# TG 22:2_40:7

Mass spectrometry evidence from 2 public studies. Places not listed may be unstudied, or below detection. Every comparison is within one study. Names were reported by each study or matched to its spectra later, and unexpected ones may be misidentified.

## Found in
* liver (Mus musculus): 1 study
* liver tumor (Mus musculus): 1 study

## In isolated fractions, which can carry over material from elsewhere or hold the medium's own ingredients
* SH-SY5Y cells, endolysosomes (Homo sapiens): 1 study

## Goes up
* hepatocellular carcinoma tumor tissue of adult male C57BL/6N mice vs liver of adult male C57BL/6N mice | tumor vs adjacent liver, high fat diet with diethylnitrosamine | 2.9-fold (n=4)